== cagA, Cytotoxicity-associated immunodominant antigen in Helicobacter pylori [Q9ZLT1] ==

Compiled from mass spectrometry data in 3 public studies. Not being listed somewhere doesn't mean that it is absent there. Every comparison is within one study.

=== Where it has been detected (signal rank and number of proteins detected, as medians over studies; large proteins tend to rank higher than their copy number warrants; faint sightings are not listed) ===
• cultured cells — #78 of 1100 (3 studies, 8 to 1300)

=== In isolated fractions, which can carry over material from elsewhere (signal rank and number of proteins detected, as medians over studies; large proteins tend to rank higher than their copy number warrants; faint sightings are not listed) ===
• cultured cells, shaving supernatant — #37 of 800 (1 study)

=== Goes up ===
• shaving supernatant of live Helicobacter pylori strain J99 cells | trypsin shaving vs no trypsin, 10 min, unfixed cells | 2.9x (n=4)
• shaving supernatant of live Helicobacter pylori strain J99 cells | trypsin shaving vs no trypsin, 20 min, unfixed cells | 2.4x (n=4)
• shaving supernatant of live Helicobacter pylori strain J99 cells | trypsin shaving vs no trypsin, 30 min, unfixed cells | 2.6x (n=4)
• shaving supernatant of live Helicobacter pylori strain J99 cells | trypsin shaving vs no trypsin, 10 min, PFA-fixed cells | 1.7x (n=4)
• shaving supernatant of live Helicobacter pylori strain J99 cells | trypsin shaving vs no trypsin, 30 min, PFA-fixed cells | 1.6x (n=4)